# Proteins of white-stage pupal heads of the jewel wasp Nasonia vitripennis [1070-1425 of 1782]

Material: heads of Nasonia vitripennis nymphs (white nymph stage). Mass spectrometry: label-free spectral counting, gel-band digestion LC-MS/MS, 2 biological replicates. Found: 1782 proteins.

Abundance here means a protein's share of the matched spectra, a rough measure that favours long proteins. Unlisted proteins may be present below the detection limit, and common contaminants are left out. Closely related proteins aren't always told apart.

| Id | Protein name | Amount (ppm) |
| --- | --- | --- |
| A0A7M7J231 | Signal transducing adapter molecule 1 | 130 |
| A0A7M7R2T0 | Malate dehydrogenase | 130 |
| 100122756 | Ubiquitin thioesterase OTU | 130 |
| A0A7M7GBE3 | Transcription elongation factor SPT6 | 130 |
| 100119808 | Protein kinase domain-containing protein | 130 |
| A0A7M7LVA6 | Chitin-binding type-2 domain-containing protein | 130 |
| 100123635 | Actin-like protein 6A | 130 |
| 100115975 | 60S ribosomal protein L29 | 130 |
| 100121968 | Uncharacterized protein | 130 |
| A0A7M7G8M5 | Ribose-5-phosphate isomerase | 130 |
| 100120879 | Serine/threonine-protein phosphatase | 130 |
| A0A7M6UC83 | Probable methylthioribulose-1-phosphate dehydratase | 130 |
| 100116345 | Lambda-crystallin | 130 |
| A0A7M7HAC5 | chitinase | 130 |
| 100116585 | Dynein light chain | 120 |
| A0A7M7Q8V3 | protein kinase C | 120 |
| 100122031 | Protein transport protein Sec24C | 120 |
| 100120252 | Serine/threonine-protein phosphatase 4 regulatory subunit 1 | 120 |
| A0A7M7GB03 | Importin N-terminal domain-containing protein | 120 |
| A0A7M6UUX6 | Structural maintenance of chromosomes protein | 120 |
| A0A7M7G751 | FACT complex subunit | 120 |
| 100118581 | mRNA cap guanine-N(7) methyltransferase | 120 |
| 100114401 | C3H1-type domain-containing protein | 120 |
| A0A7M7ISK7 | 40S ribosomal protein S27 | 120 |
| 100123275 | ATPase ASNA1 homolog | 120 |
| A0A7M7G4I0 | U1-type domain-containing protein | 120 |
| 100114796 | MHD domain-containing protein | 120 |
| 100113525 | NAD(P)-binding domain-containing protein | 120 |
| 100120123 | Delta-1-pyrroline-5-carboxylate synthase | 120 |
| A0A7M7Q1A2 | CTLH domain-containing protein | 120 |
| 100113791 | Calcium-transporting ATPase | 120 |
| 100120082 | Galactokinase | 120 |
| A0A7M7H713 | Acyl-coenzyme A oxidase | 120 |
| 100118079 | Actin-related protein 2/3 complex subunit | 120 |
| A0A7M7T745 | PABS domain-containing protein | 120 |
| A0A7M7GFC3 | Uncharacterized protein | 120 |
| A0A7M7QYD1 | Isocitrate dehydrogenase | 120 |
| A0A7M7Q179 | Carboxypeptidase Q | 120 |
| 100114338 | Casein kinase I isoform alpha | 120 |
| A0A7M7QDW3 | Soluble NSF attachment protein | 120 |
| A0A7M7GDK8 | Uncharacterized protein | 120 |
| A0A7M7H7Y5 | RNA helicase | 120 |
| A0A7M7PY46 | Uncharacterized protein | 120 |
| A0A7M7QZZ2 | (3R)-3-hydroxyacyl-CoA dehydrogenase | 120 |
| 100113999 | Superoxide dismutase | 120 |
| 100115356 | ADP-ribosylation factor | 120 |
| A0A7M7Q8L4 | N-acetylglucosamine-6-phosphate deacetylase | 120 |
| 100115216 | Partner of Y14 and mago | 120 |
| A0A7M7IPR2 | Small ribosomal subunit protein eS21 | 120 |
| 100123404 | Uncharacterized protein | 120 |
| A0A7M7QFC5 | Tudor domain-containing protein | 120 |
| A0A7M7HIK6 | cysteine desulfurase | 120 |
| A0A7M7R2F4 | Serpin domain-containing protein | 120 |
| 100123480 | Isovaleryl-CoA dehydrogenase, mitochondrial | 120 |
| A0A7M7Q6D9 | PWWP domain-containing protein | 120 |
| 100117036 | GH18 domain-containing protein | 120 |
| 100113884 | tRNA selenocysteine-associated protein 1 | 120 |
| 100117685 | Complement component 1 Q subcomponent-binding protein, mitochondrial | 120 |
| A0A7M7HHF5 | Parathion hydrolase-related protein | 120 |
| A0A7M7Q2K4 | Sec16 Sec23-binding domain-containing protein | 120 |
| A0A7M7H311 | Biopterin-dependent aromatic amino acid hydroxylase family profile domain-containing protein | 110 |
| A0A7M7G9C6 | Glucose-methanol-choline oxidoreductase N-terminal domain-containing protein | 110 |
| A0A7M7Q921 | MAP/microtubule affinity-regulating kinase 3 | 110 |
| 100123206 | Cold shock domain-containing protein E1 | 110 |
| A0A7M7QZ36 | GH16 domain-containing protein | 110 |
| A0A7M7QR65 | NADP-dependent oxidoreductase domain-containing protein | 110 |
| A0A7M7GAM1 | CHK kinase-like domain-containing protein | 100 |
| A0A7M7QUU9 | non-specific serine/threonine protein kinase | 100 |
| 100119114 | Carboxypeptidase | 100 |
| A0A7M6UVK6 | Peptidase S1 domain-containing protein | 100 |
| A0A7M7R2D8 | Peripheral plasma membrane protein CASK | 100 |
| A0A7M7HCJ8 | AP-3 complex subunit delta | 100 |
| A0A7M7J7P5 | Serine/threonine-protein phosphatase 6 regulatory subunit 3 | 100 |
| A0A7M7QWC9 | MoaB/Mog domain-containing protein | 100 |
| 100121026 | Golgi resident protein GCP60 | 100 |
| 100122827 | Protein transport protein Sec24A | 100 |
| 100117959 | Putative hydroxypyruvate isomerase | 100 |
| 100119665 | Armadillo repeat-containing protein 6 homolog | 100 |
| 100115458 | CLIP domain-containing serine protease | 100 |
| A0A7M7TE64 | RRM domain-containing protein | 100 |
| 100122261 | Proteasome inhibitor PI31 subunit | 100 |
| A0A7M7Q7D5 | Eukaryotic translation initiation factor 4E transporter | 100 |
| 100121877 | Methylglutaconyl-CoA hydratase, mitochondrial | 100 |
| 100119510 | Argininosuccinate synthase | 100 |
| 100121912 | Protein kinase C and casein kinase substrate in neurons protein 2 | 100 |
| A0A7M7J0V0 | Exportin-4 | 100 |
| A0A7M7R406 | Protein Skeletor | 100 |
| A0A7M7HDD9 | Bifunctional coenzyme A synthase | 100 |
| 100124192 | Carboxylic ester hydrolase | 100 |
| A0A7M7QFE0 | MD-2-related lipid-recognition domain-containing protein | 100 |
| A0A7M7G6N2 | RNA-binding protein Luc7-like 2 | 100 |
| A0A7M7HB48 | Ubiquitin-like protease family profile domain-containing protein | 100 |
| A0A7M7G549 | Anamorsin homolog | 100 |
| A0A7M7M7U6 | BRCA1-associated ATM activator 1 | 100 |
| A0A7M7QV88 | Peptidase M13 N-terminal domain-containing protein | 100 |
| A0A7M7G7R7 | Sulfatase N-terminal domain-containing protein | 100 |
| A0A7M7QB89 | Tetratricopeptide repeat protein 29 | 100 |
| 100122854 | Nucleoporin Nup37 | 100 |
| A0A7M7PXQ0 | Formin-binding protein 1-like | 100 |
| A0A7M7QW74 | DDHD domain-containing protein | 100 |
| A0A7M7G2A7 | Transmembrane protein 214-A | 100 |
| A0A7M7T730 | mitogen-activated protein kinase | 100 |
| 100113589 | EF-hand domain-containing protein | 100 |
| A0A7M7PZJ7 | RRM domain-containing protein | 100 |
| 100113760 | Tubulin gamma chain | 100 |
| 100114989 | Elongation factor 1-alpha | 100 |
| 100120247 | E2 ubiquitin-conjugating enzyme | 100 |
| 100122957 | Transmembrane protein 53 | 100 |
| A0A7M7ITN2 | Aminopeptidase | 100 |
| A0A7M7Q8A4 | NAD-dependent epimerase/dehydratase domain-containing protein | 100 |
| 100119137 | Prefoldin subunit 1 | 100 |
| A0A7M7QLJ8 | Guanine nucleotide-binding protein G(I)/G(S)/G(T) subunit beta-1 | 100 |
| 100118188 | Large ribosomal subunit protein eL39 | 100 |
| 100117020 | TIP41-like protein | 100 |
| A0A7M7G7V1 | thioredoxin-dependent peroxiredoxin | 100 |
| A0A7M7LRT0 | E3 ubiquitin-protein ligase | 100 |
| 100114563 | Developmentally-regulated GTP-binding protein 1 | 100 |
| A0A7M7H5Z6 | CBP80/20-dependent translation initiation factor | 100 |
| 100117184 | DNA topoisomerase | 100 |
| A0A7M7G125 | Methylosome protein 50 | 100 |
| A0A7M7IZE9 | Serine/arginine repetitive matrix protein 1 | 100 |
| 100114027 | Small ribosomal subunit protein eS28 | 100 |
| 100119746 | EF-hand domain-containing protein | 100 |
| 100121801 | RRM domain-containing protein | 100 |
| A0A7M7LRI9 | HIT domain-containing protein | 100 |
| 100122113 | G-protein-signaling modulator 2 | 100 |
| 100115748 | Transcriptional coactivator p15 (PC4) C-terminal domain-containing protein | 100 |
| 100123849 | Retinol dehydrogenase 14 | 100 |
| 100118152 | hydroxyacylglutathione hydrolase | 100 |
| 100115765 | EF-hand domain-containing protein | 100 |
| A0A7M7LM08 | Uncharacterized protein | 93 |
| A0A7M7GI83 | non-specific serine/threonine protein kinase | 92 |
| A0A7M7QL86 | Rho-associated protein kinase let-502 | 92 |
| 100120971 | SHSP domain-containing protein | 92 |
| A0A7M7IWU0 | Cleavage and polyadenylation specificity factor subunit 6 | 92 |
| A0A7M7Q7P0 | Neurexin-4 | 92 |
| 103317650 | Uncharacterized protein | 92 |
| A0A7M7IRM1 | Spermatogenesis-associated protein 20-like TRX domain-containing protein | 92 |
| 100119437 | Cortactin-binding protein-2 N-terminal domain-containing protein | 92 |
| 100122951 | Protein Mo25 | 91 |
| A0A7M7QA26 | Cytoplasmic FMR1-interacting protein | 91 |
| 100119048 | Epoxide hydrolase | 91 |
| A0A7M7GDJ9 | cGMP-dependent protein kinase | 91 |
| 100114458 | Rab7 | 91 |
| A0A7M7Q7G1 | type I protein arginine methyltransferase | 91 |
| 100113551 | Histone H2A | 91 |
| 100121495 | AIMP2 thioredoxin-like domain-containing protein | 91 |
| 100119401 | Elongation factor G, mitochondrial | 91 |
| A0A7M6UVB2 | Cysteine and histidine-rich domain-containing protein | 91 |
| A0A7M7TBX2 | K Homology domain-containing protein | 91 |
| A0A7M7Q9J7 | Mitotic spindle assembly checkpoint protein MAD1 | 91 |
| 100121657 | BSD domain-containing protein | 91 |
| 100123519 | Uncharacterized protein | 91 |
| 100123772 | Thioredoxin domain-containing protein | 91 |
| A0A7M7QSY6 | RRM domain-containing protein | 91 |
| A0A7M7T9E3 | Ubiquitin-like domain-containing protein | 91 |
| 107980890 | L-xylulose reductase | 91 |
| 100115847 | Cytokine-like nuclear factor N-PAC | 91 |
| 100119318 | Ras-related protein Rab-2A | 91 |
| A0A7M7Q316 | Endophilin-A | 91 |
| A0A7M7GBX0 | Endophilin-A | 91 |
| A0A7M7H954 | Guanine nucleotide-binding protein-like 1 | 91 |
| 100115800 | C3H1-type domain-containing protein | 91 |
| 100114424 | Activator of Hsp90 ATPase AHSA1-like N-terminal domain-containing protein | 91 |
| 100124113 | Ubiquitin-protein ligase E3C | 90 |
| A0A7M7H7W3 | Brahma | 90 |
| A0A7M7QQ03 | PITH domain-containing protein | 90 |
| A0A7M7M2M7 | Tumor susceptibility gene 101 protein | 90 |
| A0A7M7TEJ3 | Carboxylic ester hydrolase | 90 |
| A0A7M7Q1B0 | CCHC-type domain-containing protein | 90 |
| A0A7M7QBA4 | Glycine cleavage system P protein | 90 |
| A0A7M7LM53 | Uncharacterized protein | 90 |
| 100124084 | N-acetylneuraminate lyase | 90 |
| A0A7M7QEX7 | Uncharacterized protein | 90 |
| A0A7M7H7M7 | Translation initiation factor eIF2B subunit delta | 90 |
| A0A7M7G7Z7 | TOM1-like protein 2 | 90 |
| A0A7M7G2P8 | Sulfatase-modifying factor enzyme-like domain-containing protein | 90 |
| A0A7M7LJE2 | Glutamine-dependent NAD(+) synthetase | 90 |
| A0A7M7PWT9 | Uncharacterized protein | 90 |
| 100120303 | Bee-milk protein | 90 |
| A0A7M7QM50 | LisH domain-containing protein | 90 |
| A0A7M7TBJ3 | SAM domain-containing protein | 90 |
| 100115732 | Beta-hexosaminidase | 90 |
| 100121091 | Pentatricopeptide repeat-containing protein 2, mitochondrial | 90 |
| A0A7M7QXX8 | Histone-lysine N-methyltransferase 2C | 90 |
| A0A7M7PWI0 | Deoxyribonuclease TATDN1 | 90 |
| A0A7M7TCK9 | PH domain-containing protein | 90 |
| 100123491 | PDZ GRASP-type domain-containing protein | 90 |
| A0A7M6UL74 | Uncharacterized protein | 90 |
| A0A7M7QA23 | Splicing factor U2AF subunit | 90 |
| A0A7M7GD93 | Phosphate carrier protein, mitochondrial | 90 |
| 100114845 | NADP-dependent oxidoreductase domain-containing protein | 90 |
| 100123724 | PDZ domain-containing protein | 90 |
| A0A7M6URA9 | Density-regulated protein | 90 |
| 100118343 | Casein kinase II subunit beta | 90 |
| 100120887 | MD-2-related lipid-recognition domain-containing protein | 90 |
| 100122819 | Thymidylate synthase | 90 |
| 100115918 | Isopropylmalate dehydrogenase-like domain-containing protein | 90 |
| A0A7M7GBW1 | Alcohol dehydrogenase | 90 |
| 100123349 | PPM-type phosphatase domain-containing protein | 90 |
| 100122843 | N-acetyl-D-glucosamine kinase | 90 |
| 100120583 | Protein MEMO1 | 90 |
| 100122548 | 15-hydroxyprostaglandin dehydrogenase | 90 |
| 100122279 | Lamin Dm0 | 90 |
| 100115704 | GrpE protein homolog | 90 |
| 107980532 | Spaetzle domain-containing protein | 90 |
| 100114006 | MSP domain-containing protein | 89 |
| A0A7M7QPC0 | Beta-ureidopropionase | 89 |
| A0A7M7QV19 | ENTH domain-containing protein | 79 |
| A0A7M7LIV6 | Kielin/chordin-like protein | 78 |
| A0A7M7G6I5 | Medium-chain acyl-CoA ligase ACSF2, mitochondrial | 78 |
| A0A7M7QTF5 | Stress-activated protein kinase JNK | 78 |
| A0A7M7QD39 | Arf-GAP domain-containing protein | 78 |
| A0A7M7PZQ4 | High mobility group protein I | 78 |
| A0A7M7IVC3 | Nucleolar protein 4 helical domain-containing protein | 78 |
| 100119486 | Peptidyl-prolyl cis-trans isomerase | 78 |
| 100113703 | F-box-like/WD repeat-containing protein TBL1XR1 | 78 |
| A0A7M7IQT5 | WH1 domain-containing protein | 78 |
| A0A7M7M1R0 | Oxidation resistance protein 1 | 78 |
| A0A7M7TCD5 | Ribosome assembly protein 1 | 78 |
| A0A7M7GG89 | Uncharacterized protein | 78 |
| 100114254 | Protein DIS3 homolog | 78 |
| A0A7M7G380 | DNA/RNA non-specific endonuclease/pyrophosphatase/phosphodiesterase domain-containing protein | 78 |
| A0A7M7GHF5 | Uncharacterized protein | 78 |
| A0A7M6UVH5 | glutathione transferase | 78 |
| A0A7M7QFR3 | Tyrosine-protein phosphatase non-receptor type | 78 |
| 100120440 | Arf-GAP domain-containing protein | 78 |
| A0A7M7QEL3 | Chorion peroxidase | 78 |
| A0A7M7R0X5 | Catenin delta-2 | 78 |
| A0A7M7Q0L3 | Importin N-terminal domain-containing protein | 78 |
| 100115735 | PCI domain-containing protein | 78 |
| A0A7M7Q1U8 | Uncharacterized protein | 78 |
| 100117224 | Glutamate-rich WD repeat-containing protein 1 | 78 |
| A0A7M7IP70 | Dihydrolipoamide acetyltransferase component of pyruvate dehydrogenase complex | 78 |
| A0A7M7QSE5 | RNA polymerase II subunit A C-terminal domain phosphatase | 78 |
| A0A7M7QF25 | Down syndrome cell adhesion molecule-like protein Dscam2 | 78 |
| A0A7M7Q1E6 | WW domain-containing protein | 78 |
| A0A7M7G7E4 | Acireductone dioxygenase | 78 |
| 100114960 | Actin-related protein 2 | 78 |
| A0A7M7GDN6 | Translin-associated protein X | 78 |
| A0A7M7H1U4 | Protein HID1 | 78 |
| 100118174 | Programmed cell death protein 6 | 78 |
| 100113687 | CYTH domain-containing protein | 78 |
| A0A7M7QXK7 | Nuclear receptor corepressor 1 | 78 |
| 100679147 | Uncharacterized protein | 78 |
| 100116852 | Uncharacterized protein | 78 |
| A0A7M7QT48 | Tropomodulin | 78 |
| A0A7M7Q122 | Ran-binding protein 9 | 78 |
| 100114195 | Vacuolar protein sorting-associated protein 28 homolog | 78 |
| A0A7M7Q4S4 | GTP-binding protein 1 | 78 |
| 100115327 | Clathrin light chain | 78 |
| A0A7M6UW12 | Uridine kinase | 78 |
| A0A7M7H3S0 | WD repeat-containing protein 52 | 78 |
| 100121211 | Coronin | 78 |
| A0A7M7GDG1 | Glycosyl transferase CAP10 domain-containing protein | 78 |
| 100122872 | COP9 signalosome complex subunit 6 | 78 |
| A0A7M7PVQ8 | Cleavage stimulation factor subunit 1 | 78 |
| 100114641 | Ubiquilin-like protein | 78 |
| 100115776 | Kelch domain-containing protein 4 | 78 |
| A0A7M7H8G0 | Transcriptional repressor p66 coiled-coil MBD2-interaction domain-containing protein | 78 |
| A0A7M7QY44 | PHD-type domain-containing protein | 78 |
| A0A7M7QXQ2 | F-actin-capping protein subunit beta | 78 |
| A0A7M7ITE2 | Protein furry | 78 |
| 100120364 | Deoxyuridine 5'-triphosphate nucleotidohydrolase | 78 |
| 100123709 | CRC domain-containing protein | 78 |
| 100117008 | Peptidoglycan-recognition protein | 78 |
| A0A7M7Q3C7 | Aminotransferase class I/classII large domain-containing protein | 78 |
| 100118765 | Polypeptide N-acetylgalactosaminyltransferase | 77 |
| A0A7M7LMI2 | 26S proteasome non-ATPase regulatory subunit 8 | 77 |
| 100115084 | Eukaryotic translation initiation factor 6 | 77 |
| A0A7M7G6K5 | GRAM domain-containing protein | 77 |
| A0A7M6UDE0 | Actin-related protein 2/3 complex subunit 4 | 77 |
| A0A7M7GC41 | Nuclear receptor-binding protein homolog | 77 |
| A0A7M7H567 | Serpin domain-containing protein | 77 |
| A0A7M7G2T5 | Protein HEXIM1 | 77 |
| 100116880 | FK506-binding protein | 77 |
| A0A7M7G8R4 | Transketolase-like pyrimidine-binding domain-containing protein | 77 |
| 100120272 | LSM12 anticodon-binding domain-containing protein | 77 |
| A0A7M7PY42 | Uncharacterized protein | 77 |
| 100114382 | Methylthioribose-1-phosphate isomerase | 77 |
| 100122677 | Myosin-IA | 77 |
| 103315494 | CUB domain-containing protein | 77 |
| 100115924 | Zinc finger protein ZPR1 | 77 |
| A0A7M7HCU7 | Acetyl-CoA carboxylase | 77 |
| 100122338 | Hsp70 binding protein | 77 |
| A0A7M7Q4M2 | Kinesin-like protein | 77 |
| A0A7M7IZJ8 | N-acetylneuraminate lyase | 77 |
| A0A7M7G723 | Pleckstrin homology domain-containing family F member 2 | 77 |
| 100119832 | Uncharacterized protein | 77 |
| 100120280 | Heat shock 70 kDa protein cognate 4 | 77 |
| 100120907 | CRAL-TRIO domain-containing protein | 77 |
| 100114209 | Elongation factor Ts, mitochondrial | 77 |
| 103316482 | Uncharacterized protein | 77 |
| 100122645 | FAM192A/Fyv6 N-terminal domain-containing protein | 77 |
| A0A7M7IWX1 | Alpha-N-acetylglucosaminidase | 77 |
| A0A7M7QIC8 | Colicin E3-like ribonuclease domain-containing protein | 77 |
| A0A7M7LMC2 | AP-3 complex subunit beta | 77 |
| 100120568 | Ran-specific GTPase-activating protein | 77 |
| 100118315 | Cytochrome c domain-containing protein | 77 |
| A0A7M7QGG0 | phosphoinositide 5-phosphatase | 77 |
| 100121747 | Matrin-type domain-containing protein | 77 |
| A0A7M7QBF5 | ENTH domain-containing protein | 77 |
| A0A7M7Q661 | HMG box domain-containing protein | 77 |
| A0A7M7J117 | Uncharacterized protein | 76 |
| 100120516 | Voltage-dependent anion-selective channel protein 3 | 76 |
| A0A7M7PZS1 | eIF-4F 25 kDa subunit | 76 |
| 100120952 | mitogen-activated protein kinase kinase | 76 |
| 100118024 | Proteasome activator complex subunit 3 | 76 |
| A0A7M7IMZ6 | Uncharacterized protein | 66 |
| A0A7M7Q8P5 | Tyrosinase copper-binding domain-containing protein | 66 |
| A0A7M7LR21 | 4-hydroxyphenylpyruvate dioxygenase | 66 |
| A0A7M7GBT8 | Pre-mRNA-processing factor 40 homolog A | 66 |
| 100123482 | Sorting nexin-27 | 66 |
| 100117835 | Structural maintenance of chromosomes protein | 66 |
| 100118019 | Membrane-associated protein Hem | 66 |
| A0A7M7ITG4 | DNA topoisomerase I | 66 |
| A0A7M7T7Q7 | Helicase SKI2W | 66 |
| A0A7M7HAB2 | Peptidase M13 N-terminal domain-containing protein | 66 |
| A0A7M7QAY1 | Branchpoint-bridging protein | 65 |
| A0A7M7G3P5 | Active breakpoint cluster region-related protein | 65 |
| A0A7M7LMF6 | Purple acid phosphatase | 65 |
| 100123658 | THO complex subunit 5 | 65 |
| A0A7M7QAT3 | RRM domain-containing protein | 65 |
| A0A7M7H885 | dihydropyrimidinase | 65 |
| A0A7M6UW06 | Ubiquitin carboxyl-terminal hydrolase 7 | 65 |
| A0A7M7R1S5 | Vacuolar protein sorting-associated protein 11 homolog | 65 |
| A0A7M7QXX2 | Ubiquitin-like modifier-activating enzyme ATG7 | 65 |
| 100116938 | RanBP-type and C3HC4-type zinc finger-containing protein 1 | 65 |
| A0A7M7J1T4 | Protein sidekick | 65 |
| A0A7M7Q1E5 | GP-PDE domain-containing protein | 65 |
| A0A7M7R254 | Abl interactor 2 | 65 |
| 100117972 | Probable ATP-dependent RNA helicase DDX23 | 65 |
| 100124021 | H15 domain-containing protein | 65 |
| A0A7M7H612 | Pre-mRNA-splicing factor SYF1 | 65 |
| A0A7M7QSM1 | methenyltetrahydrofolate cyclohydrolase | 65 |
| A0A7M7H732 | Activating molecule in BECN1-regulated autophagy protein 1 | 65 |
| 100115203 | Integrator complex subunit 11 | 65 |
| A0A7M7Q6W1 | Chitin-binding type-2 domain-containing protein | 65 |
| A0A7M7QKB0 | Uncharacterized protein | 65 |
| A0A7M7LQG1 | Importin N-terminal domain-containing protein | 65 |
| 100122681 | Uncharacterized protein | 65 |
| A0A7M6W5J3 | isoleucine--tRNA ligase | 65 |
| A0A7M7LTN3 | Serpin domain-containing protein | 65 |
| A0A7M7Q8U1 | C-type lectin domain-containing protein | 65 |
| A0A7M7TAV8 | TOG domain-containing protein | 65 |
| A0A7M7TDC4 | Protein stoned-B | 65 |
| A0A7M7H793 | Golgi apparatus protein 1 | 65 |
| A0A7M6UF77 | Tetratricopeptide repeat protein 37 | 65 |
| 100115451 | 26S proteasome non-ATPase regulatory subunit 8 | 65 |
| 100115947 | CAP-Gly domain-containing protein | 65 |
| A0A7M7M6L3 | Protein hook | 65 |
| A0A7M7HAE2 | Splicing factor, arginine/serine-rich 15 | 65 |
| 100120884 | Uncharacterized protein | 65 |
| A0A7M7LJR8 | Transmembrane 9 superfamily member | 65 |
| A0A7M6UG35 | cAMP-dependent protein kinase | 65 |
| A0A7M7T7W2 | Groucho/TLE N-terminal Q-rich domain-containing protein | 65 |